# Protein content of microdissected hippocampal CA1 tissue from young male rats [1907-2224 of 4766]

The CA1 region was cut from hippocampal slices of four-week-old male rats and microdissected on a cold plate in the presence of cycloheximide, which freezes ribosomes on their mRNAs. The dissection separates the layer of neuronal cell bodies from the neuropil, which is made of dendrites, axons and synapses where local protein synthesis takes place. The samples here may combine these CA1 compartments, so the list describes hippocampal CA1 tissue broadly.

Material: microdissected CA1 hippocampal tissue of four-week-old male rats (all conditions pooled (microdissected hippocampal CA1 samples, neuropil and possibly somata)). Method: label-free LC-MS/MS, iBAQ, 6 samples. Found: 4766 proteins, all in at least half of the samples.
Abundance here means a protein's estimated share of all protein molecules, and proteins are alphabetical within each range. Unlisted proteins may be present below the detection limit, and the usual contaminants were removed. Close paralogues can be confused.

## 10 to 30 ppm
- A0A0G2JW13
- Abce1 ATP binding cassette subfamily E member 1 [D3ZD23]
- Abhd11 sn-1-specific diacylglycerol lipase ABHD11 [D3ZXK4]
- Abhd16a Phosphatidylserine lipase ABHD16A [Q6MG55]
- Abi3 ABI gene family member 3 [Q6AYC6]
- Acad8 Acyl-CoA dehydrogenase family, member 8 [M0RDK9]
- Acadvl Very long-chain specific acyl-CoA dehydrogenase, mitochondrial [P45953]
- Acsl1 Long-chain-fatty-acid--CoA ligase 1 [P18163]
- Acy1a Aminoacylase-1A [Q6AYS7]
- Adprs ADP-ribosylhydrolase ARH3 [B0K017]
- Agfg2 ArfGAP with FG repeats 2 [A0A0G2K7G2]
- Agl Glycogen debranching enzyme [D4AEH9]
- Aip AH receptor-interacting protein [Q5FWY5]
- Akap7 A-kinase anchor protein 7 isoforms delta and gamma [Q6JP77]
- Akt3 RAC-gamma serine/threonine-protein kinase [Q63484]
- Ank3 Ankyrin-3 [O70511]
- Ankrd46 Ankyrin repeat domain-containing protein 46 [Q76K24]
- Anp32e Acidic leucine-rich nuclear phosphoprotein 32 family member E [Q5XIE0]
- Ap1s1 [B5DFI3]
- Ap3m1 AP-3 complex subunit mu-1 [P53676]
- Ap3s2 Adaptor related protein complex 3 subunit sigma 2 [B0BNM6]
- Apip Methylthioribulose-1-phosphate dehydratase [D3ZUI1]
- Armt1 Damage-control phosphatase ARMT1 [Q6AYT5]
- Asap1 Arf-GAP with SH3 domain, ANK repeat and PH domain-containing protein 1 [Q1AAU6]
- Asns Asparagine synthetase [glutamine-hydrolyzing] [P49088]
- Atat1 Alpha-tubulin N-acetyltransferase 1 [Q6MG11]
- Atg3 Ubiquitin-like-conjugating enzyme ATG3 [Q6AZ50]
- Bcs1l [Q5XIM0]
- Begain Brain-enriched guanylate kinase-associated protein [O88881]
- Bles03 UPF0696 protein C11orf68 homolog [Q566Q8]
- Bola1 BolA-like protein 1 [Q06C60]
- Ca4 Carbonic anhydrase 4 [P48284]
- Cacnb3 Voltage-dependent L-type calcium channel subunit beta-3 [P54287]
- Carm1 Histone-arginine methyltransferase CARM1 [Q4AE70]
- Carmil2 Capping protein regulator and myosin 1 linker 2 [D3ZC15]
- Cbx5 Cbx5 protein [B2RYU7]
- Ccar2 Cell cycle and apoptosis regulator 2 [F1LM55]
- Ccdc47 PAT complex subunit CCDC47 [Q5U2X6]
- Ccdc6 Coiled-coil domain containing 6 [D4AEK9]
- Cd9 CD9 antigen [P40241]
- Cd99 Cd99 protein [B4F7A5]
- Cd99l2 CD99 antigen-like protein 2 [Q8R1R5]
- Cdc42bpb Serine/threonine-protein kinase MRCK beta [Q7TT49]
- Chgb Secretogranin-1 [O35314]
- Chid1 Chitinase domain-containing protein 1 [A0JPQ9]
- Chmp3 Charged multivesicular body protein 3 [Q8CGS4]
- Chtop Chromatin target of PRMT1 protein [Q498T2]
- Cisd3 CDGSH iron sulfur domain 3 [A0A0G2JW34]
- Ckap4 Cytoskeleton-associated protein 4 [D3ZH41]
- Ckap5 Cytoskeleton-associated protein 5 [F1M949]
- Clec2l C-type lectin domain family 2 member L [Q0ZCA7]
- Clic4 Chloride intracellular channel protein 4 [Q9Z0W7]
- Clint1 Enthoprotin [Q6DGF2]
- Clip1 CAP-Gly domain-containing linker protein 1 [Q9JK25]
- Cmc1 C-x(9)-C motif containing 1 [D3ZTN2]
- Cmpk2 UMP-CMP kinase 2, mitochondrial [D3ZC63]
- Commd3 COMM domain-containing protein 3 [Q6P9U3]
- Commd9 COMM domain containing 9 [Q3MIE7]
- Copb1 Coatomer subunit beta [P23514]
- Cox7c Cytochrome c oxidase subunit 7C, mitochondrial [P80432]
- Cpq Carboxypeptidase Q [Q6IRK9]
- Cpsf6 Cleavage and polyadenylation specificity factor subunit 6 [D3ZPL1]
- Cr1l Complement component receptor 1-like protein [Q63135]
- Creld1 Protein disulfide isomerase Creld1 [Q4V7F2]
- Crip1 Cysteine-rich protein 1 [P63255]
- Cul1 Cullin-1 [B1WBY1]
- Cul2 Cullin 2 [A0A0G2K761]
- Cyth3 Cytohesin-3 [P97696]
- D2hgdh D-2-hydroxyglutarate dehydrogenase, mitochondrial [P84850]
- Dag1 Dystroglycan 1 [F1M8K0]
- Dcakd Dephospho-CoA kinase domain-containing protein [Q6AY55]
- Dctn6 [D4ADD8]
- Dcun1d1 DCN1-like protein [A0A0G2K8D6]
- Dgki Diacylglycerol kinase iota [F1MAB7]
- Dhrs7 Dehydrogenase/reductase 7 [D4A0T8]
- Dlg1 Disks large homolog 1 [Q62696]
- Dnaja3 DnaJ homolog subfamily A member 3, mitochondrial [Q2UZS7]
- Dnajb1 DnaJ (Hsp40) homolog, subfamily B, member 1 (Predicted), isoform CRA_b [B0K030]
- Dnajb5 Heat shock cognate 40 [D3ZB76]
- Dnal1 Dynein axonemal light chain 1 [A0A096MJZ0]
- Dock4 Dedicator of cytokinesis protein 4 [M0R6K4]
- Eci1 Enoyl-CoA delta isomerase 1, mitochondrial [P23965]
- Edf1 Endothelial differentiation-related factor 1 [P69736]
- Efr3b [F1LTW9]
- Eif3d Eukaryotic translation initiation factor 3 subunit D [Q6AYK8]
- Eif3h Eukaryotic translation initiation factor 3 subunit H [Q6P9U8]
- Eif3l Eukaryotic translation initiation factor 3 subunit L [G3V7G9]
- Eif4a3 Eukaryotic initiation factor 4A-III [Q3B8Q2]
- Eif4g1 Eukaryotic translation initiation factor 4 gamma 1 [D4AD15]
- Emc2 ER membrane protein complex subunit 2 [B0BNG0]
- Emd Emerin [Q63190]
- Enpp5 Ectonucleotide pyrophosphatase/phosphodiesterase family member 5 [P84039]
- Eny2 Transcription and mRNA export factor ENY2 [D3ZWF5]
- Erc1 ELKS/Rab6-interacting/CAST family member 1 [Q811U3]
- Exoc1 Exocyst complex component 1 [Q4V8H2]
- Exoc2 Exocyst complex component 2 [O54921]
- Exoc3 Exocyst complex component 3 [Q62825]
- Exoc4 Exocyst complex component 4 [Q62824]
- Exoc5 Exocyst complex component 5 [P97878]
- Exoc8 Exocyst complex component 8 [O54924]
- Fahd1 Oxaloacetate tautomerase FAHD1, mitochondrial [Q6AYQ8]
- Fam120a Family with sequence similarity 120 member A [D4AB03]
- Fam169a Family with sequence similarity 169, member A [D3ZKX8]
- Farp1 FERM, ARHGEF and pleckstrin domain-containing protein 1 [F1LYQ8]
- Farsa Phenylalanine--tRNA ligase alpha subunit [Q505J8]
- Fbxo41 F-box protein 41 [A0A0G2K9A9]
- Fbxo7 F-box only protein 7 [Q68FS3]
- Fdps Farnesyl pyrophosphate synthase [P05369]
- Fech Ferrochelatase [D3ZBM3]
- Fhl2 Four and a half LIM domains protein 2 [O35115]
- Fubp1 Far upstream element-binding protein 1 [Q32PX7]
- Fundc2 FUN14 domain-containing protein 2 [D3ZAQ0]
- Fxn Frataxin, mitochondrial [D3ZYW7]
- Gabbr1 Gamma-aminobutyric acid type B receptor subunit 1 [Q9Z0U4]
- Gabra2 Gamma-aminobutyric acid receptor subunit alpha-2 [P23576]
- Gad1 Glutamate decarboxylase 1 [P18088]
- Gamt Guanidinoacetate N-methyltransferase [P10868]
- Gmppa Mannose-1-phosphate guanylyltransferase regulatory subunit alpha [Q5XIC1]
- Gnl1 Guanine nucleotide-binding protein-like 1 [Q6MG06]
- Gpt Alanine aminotransferase 1 [P25409]
- Grm7 Metabotropic glutamate receptor 7 [P35400]
- Gstk1 Glutathione S-transferase kappa 1 [P24473]
- H4f3 H1.3 linker histone, cluster member [M0R7B4]
- Hdlbp Vigilin [Q9Z1A6]
- Hexb Beta-hexosaminidase subunit beta [Q6AXR4]
- Hibch 3-hydroxyisobutyryl-CoA hydrolase, mitochondrial [Q5XIE6]
- Hspa1b/Hspa1a Heat shock 70 kDa protein 1B [P0DMW1]
- Hspa2 Heat shock-related 70 kDa protein 2 [P14659]
- Iars1 Isoleucine--tRNA ligase, cytoplasmic [F1LS86]
- Idi1 Isopentenyl-diphosphate Delta-isomerase 1 [O35760]
- Ilf3 Interleukin enhancer-binding factor 3 [Q9JIL3]
- Ipo9 Importin 9 [D4A857]
- Isca2 Iron-sulfur cluster assembly 2 [D4A4L5]
- Itfg1 T-cell immunomodulatory protein [Q8R4E1]
- Itm2b Integral membrane protein 2B [Q5XIE8]
- Jup Junction plakoglobin [Q6P0K8]
- Kcnj10 ATP-sensitive inward rectifier potassium channel 10 [P49655]
- Kiaa1549 KIAA1549 homolog [D3Z9D0]
- Kif1a Kinesin-like protein KIF1A [F1M4A4]
- Klc2 Kinesin light chain [B2GV74]
- Kyat1 Kynurenine--oxoglutarate transaminase 1 [Q08415]
- Lamp1 Lysosome-associated membrane glycoprotein 1 [P14562]
- Lamtor2 Late endosomal/lysosomal adaptor, MAPK and MTOR activator 2 [A0A1B0GWT7]
- Lars1 Leucine--tRNA ligase, cytoplasmic [Q5PPJ6]
- Lhpp Phospholysine phosphohistidine inorganic pyrophosphate phosphatase [Q5I0D5]
- Lin7b Protein lin-7 homolog B [Q9Z252]
- Llgl1 Lethal(2) giant larvae protein homolog 1 [Q8K4K5]
- Lman2 Lman2 protein [B0BNG3]
- Lnpk Endoplasmic reticulum junction formation protein lunapark [A0JN29]
- Lrrc73 Leucine-rich repeat-containing protein 73 [Q587K4]
- Lsm12 LSM12 homolog [D4A8G0]
- Lsm2 LSM2 homolog, U6 small nuclear RNA and mRNA degradation associated [A0A0G2K8Q7]
- Lsm7 [D4A2D8]
- Lyplal1 palmitoyl-protein hydrolase [D3ZFS7]
- Lyrm4 LYR motif containing 4 [D3ZYM7]
- Lyrm9 LYR motif-containing protein 9 [B2RZD7]
- Lztfl1 Leucine zipper transcription factor-like protein 1 [Q562C6]
- Map1s Microtubule-associated protein 1S [P0C5W1]
- Map7d1 MAP7 domain containing 1 [D4A644]
- Mark3 MAP/microtubule affinity-regulating kinase 3 [Q8VHF0]
- Mccc2 Methylcrotonoyl-CoA carboxylase beta chain, mitochondrial [Q5XIT9]
- Mecr Enoyl-[acyl-carrier-protein] reductase, mitochondrial [Q9Z311]
- Mesd LRP chaperone MESD [Q5U2R7]
- Metap2 Methionine aminopeptidase 2 [P38062]
- Micu3 Calcium uptake protein 3, mitochondrial [A0A8I6A2H6]
- Mlec Malectin [Q5FVQ4]
- Mmgt1 ER membrane protein complex subunit 5 [B5DF51]
- Mpdu1 Mannose-P-dolichol utilization defect 1 protein [D3Z865]
- Mpp3 MAGUK p55 subfamily member 3 [O88954]
- Msra Mitochondrial peptide methionine sulfoxide reductase [Q923M1]
- Mthfd1l Monofunctional C1-tetrahydrofolate synthase, mitochondrial [B2GUZ3]
- Mtx3 [D3ZNK1]
- Mvb12b Multivesicular body subunit 12B [D4A732]
- Mvk Mevalonate kinase [P17256]
- Myg1 MYG1 exonuclease [Q641W2]
- Nadk2 NAD kinase 2, mitochondrial [Q1HCL7]
- Nap1l5 Nucleosome assembly protein 1-like 5 [Q5PPG6]
- Ncam2 Neural cell adhesion molecule 2 [F1M8G9]
- Nck2 Cytoplasmic protein [D4A3M8]
- Ndrg1 Protein NDRG1 [Q6JE36]
- Ndufaf4 NADH dehydrogenase [ubiquinone] 1 alpha subcomplex assembly factor 4 [Q9NQR8]
- Necab1 N-terminal EF-hand calcium-binding protein 1 [Q9ESB5]
- Nedd4 E3 ubiquitin-protein ligase NEDD4 [Q62940]
- Nedd4l E3 ubiquitin-protein ligase NEDD4-like [D7NIW0]
- Nfs1 Cysteine desulfurase [Q99P39]
- Nherf2 Na(+)/H(+) exchange regulatory cofactor NHE-RF2 [Q920G2]
- Nras GTPase NRas [Q04970]
- Nrbp1 Nuclear receptor-binding protein [Q3SWT7]
- Nrp1 Neuropilin-1 [Q9QWJ9]
- Nsg2 Neuronal vesicle trafficking-associated protein 2 [Q3KR51]
- Nubp1 Cytosolic Fe-S cluster assembly factor NUBP1 [Q5I0L4]
- Nubp2 Cytosolic Fe-S cluster assembly factor NUBP2 [Q68FS1]
- Opalin Opalin [Q56A26]
- Osbp Oxysterol-binding protein [D4A9D8]
- Otud6b ubiquitinyl hydrolase 1 [D3ZGY2]
- Paip1 Polyadenylate-binding protein-interacting protein 1 [A0A0G2JVP5]
- Pak2 Serine/threonine-protein kinase PAK 2 [Q64303]
- Palmd Palmdelphin [Q4KM62]
- Pbdc1 Polysaccharide biosynthesis domain containing 1 [G3V6C3]
- Pcca Propionyl-CoA carboxylase alpha chain, mitochondrial [P14882]
- Pccb [Q68FZ8]
- Pdia4 Protein disulfide-isomerase A4 [P38659]
- Pdlim5 PDZ and LIM domain protein 5 [Q62920]
- Pdp1 [Pyruvate dehydrogenase [acetyl-transferring]]-phosphatase 1, mitochondrial [O88483]
- Pfas Phosphoribosylformylglycinamidine synthase [D4AB17]
- Pgrmc2 Membrane-associated progesterone receptor component 2 [Q5XIU9]
- Pgs1 CDP-diacylglycerol--glycerol-3-phosphate 3-phosphatidyltransferase [D4A5W8]
- Phf5a PHD finger-like domain-containing protein 5A [P83871]
- Pi4ka Phosphatidylinositol 4-kinase alpha [O08662]
- Pip4k2c Phosphatidylinositol 5-phosphate 4-kinase type-2 gamma [O88370]
- Pmm1 Phosphomannomutase [Q5RK25]
- Ppfia2 PTPRF interacting protein alpha 2 [F1M8A4]
- Ppif Peptidyl-prolyl cis-trans isomerase F, mitochondrial [P29117]
- Ppih Peptidyl-prolyl cis-trans isomerase [D4A5R0]
- Prkacb cAMP-dependent protein kinase catalytic subunit beta [P68182]
- Prkra Interferon-inducible double-stranded RNA-dependent protein kinase activator A [Q4V8C7]
- Prrt3 Proline-rich transmembrane protein 3 [D3ZWQ0]
- Psmd5 26S proteasome non-ATPase regulatory subunit 5 [G3V8G2]
- Ptpn1 Tyrosine-protein phosphatase non-receptor type 1 [P20417]
- Ptpra Receptor-type tyrosine-protein phosphatase [Q66HJ7]
- Puf60 Poly(U)-binding-splicing factor PUF60 [Q9WV25]
- Rab11fip1 Rab11 family-interacting protein 1 [Q3B7T9]
- Rab15 Ras-related protein Rab-15 [P35289]
- Rab3gap1 Rab3 GTPase-activating protein catalytic subunit [P69735]
- Rab8b Ras-related protein Rab-8B [P70550]
- Rabggtb Geranylgeranyl transferase type-2 subunit beta [Q08603]
- Raly RCG37353, isoform CRA_b [Q5PQR0]
- Ranbp3 RAN binding protein 3 [M0R5Q3]
- Rasgrp1 RAS guanyl-releasing protein 1 [Q9R1K8]
- Rbbp4 RB binding protein 4, chromatin remodeling factor like 1 [D4A250]
- Rbm8a RNA-binding protein 8A [Q27W01]
- Rdx Radixin [Q5WQV5]
- Rftn2 Raftlin family member 2 [D3ZII1]
- RGD1311783 [D3ZLX2]
- Rimbp2 RIMS-binding protein 2 [Q9JIR1]
- Rnmt mRNA cap guanine-N(7) methyltransferase [Q5U2U7]
- Rpl22l2 Ribosomal protein L22-like 2 [D3ZSF9]
- Rwdd1 RWD domain-containing protein 1 [Q99ND9]
- S1pr1 Sphingosine 1-phosphate receptor 1 [P48303]
- Safb Scaffold attachment factor B1 [O88453]
- Sar1b Small COPII coat GTPase SAR1B [Q5HZY2]
- Scamp4 Secretory carrier-associated membrane protein 4 [Q9ET20]
- Scg2 Secretogranin-2 [P10362]
- Scn1b Sodium channel regulatory subunit beta-1 [Q00954]
- Scrn3 Secernin 3 [A0A0G2K189]
- Sec61a2 SEC61 translocon subunit alpha 2 [A0A0U1RRQ7]
- Selenof Selenoprotein F [Q923V8]
- Selenom Selenoprotein M [A0A0G2JZZ4]
- Selenot Thioredoxin reductase-like selenoprotein T [Q1H5H1]
- Sema7a Semaphorin-7A [D3ZQP6]
- Sez6l Seizure 6-like protein [D4AD89]
- Slc25a10 Mitochondrial dicarboxylate carrier [O89035]
- Slc25a51 Mitochondrial nicotinamide adenine dinucleotide transporter SLC25A51 [Q52KK3]
- Slc7a10 Asc-type amino acid transporter 1 [P63116]
- Slc7a14 Solute carrier family 7, member 14 [A0A0G2K1G8]
- Slc9a1 Sodium/hydrogen exchanger 1 [P26431]
- Slk STE20-like serine/threonine-protein kinase [O08815]
- Smc1a Structural maintenance of chromosomes protein 1A [Q9Z1M9]
- Snrpa1 Small nuclear ribonucleoprotein polypeptide A' [D3ZZR5]
- Snx30 Sorting nexin-30 [D4A060]
- Snx6 Sorting nexin [B5DEY8]
- Sorbs2 Sorbin and SH3 domain-containing protein 2 [O35413]
- Spata2L Spermatogenesis associated 2-like [D4A9H7]
- Spcs1 Signal peptidase complex subunit 1 [D3ZFK5]
- Sqstm1 Sequestosome-1 [O08623]
- Srsf4 Serine and arginine rich splicing factor 4 [G3V798]
- Srsf5 Serine/arginine-rich splicing factor 5 [Q09167]
- Ssb Lupus La protein homolog [P38656]
- Synj2bp Synaptojanin-2-binding protein [Q9WVJ4]
- Syt2 Synaptotagmin-2 [P29101]
- Syt3 Synaptotagmin-3 [P40748]
- Tamm41 Phosphatidate cytidylyltransferase, mitochondrial [D3ZKT0]
- Tanc2 Protein TANC2 [F1LTE0]
- Taok1 Serine/threonine-protein kinase TAO1 [O88664]
- Tcp11l1 T-complex 11 like 1 [F1M9Y7]
- Tesc Calcineurin B homologous protein 3 [D3ZTN1]
- Tfam Transcription factor A, mitochondrial [Q91ZW1]
- Tfrc Transferrin receptor protein 1 [Q99376]
- Thtpa Thiamine-triphosphatase [Q8CGV7]
- Tial1 Nucleolysin TIAR [Q5BJN3]
- Tigar RCG30218, isoform CRA_b [Q566D2]
- Timm10b Mitochondrial import inner membrane translocase subunit Tim10 B [Q9R1B1]
- Timm44 Mitochondrial import inner membrane translocase subunit TIM44 [O35094]
- Tm9sf2 Transmembrane 9 superfamily member 2 [Q66HG5]
- Tmem126a Transmembrane protein 126A [Q5HZA9]
- Tmem38a Trimeric intracellular cation channel type A [A6ZIQ8]
- Tmx3 Protein disulfide-isomerase TMX3 [M0R402]
- Tnik non-specific serine/threonine protein kinase [A0A0G2K490]
- Tnks1bp1 Tankyrase 1 binding protein 1 [D3ZF26]
- Tom1 Target of myb1 homolog (Chicken) [Q5XI21]
- Trappc4 Trafficking protein particle complex subunit 4 [Q69BT7]
- Trappc5 Trafficking protein particle complex subunit 5 [B0BNE3]
- Trio Triple functional domain protein [F1M0Z1]
- Tsc22d3 TSC22 domain family protein 3 [Q9EQZ1]
- Tsfm Elongation factor Ts, mitochondrial [Q9QYU2]
- Tsn Translin [Q71SY3]
- Ttc1 Tetratricopeptide repeat protein 1 [Q66H09]
- Ttc7b Tetratricopeptide repeat protein 7B [B5DFB4]
- Ttyh3 Protein tweety homolog [D4A383]
- Txnrd1 Thioredoxin reductase 1, cytoplasmic [O89049]
- U2af1l4 Splicing factor U2AF 26 kDa subunit [Q7TP17]
- Uba3 NEDD8-activating enzyme E1 catalytic subunit [Q99MI7]
- Ube2h Ubiquitin-conjugating enzyme E2 H [M0R4P9]
- Ube2z Ubiquitin-conjugating enzyme E2 Z [Q3B7D1]
- Unc13a Protein unc-13 homolog A [Q62768]
- Usp47 Ubiquitin carboxyl-terminal hydrolase [F1MAA1]
- Vamp4 Vesicle-associated membrane protein 4 [A0A096MJ99]
- Vbp1 [M0R919]
- Vcpip1 Deubiquitinating protein VCPIP1 [Q8CF97]
- Vps28 Vacuolar protein sorting-associated protein 28 homolog [B5DEN9]
- Vps51 Vacuolar protein sorting-associated protein 51 homolog [F1M4I4]
- Vps52 Vacuolar protein sorting-associated protein 52 homolog [O55166]
- Wdr44 WD repeat-containing protein 44 [Q9R037]
- Xpo1 Exportin-1 [Q80U96]
- Ybx1 Y-box-binding protein 1 [P62961]
- Zc2hc1a Zinc finger C2HC domain-containing protein 1A [B5DF95]
- Zfand2b AN1-type zinc finger protein 2B [Q4KLG9]
- Zfp207 RCG33491, isoform CRA_b [Q498C9]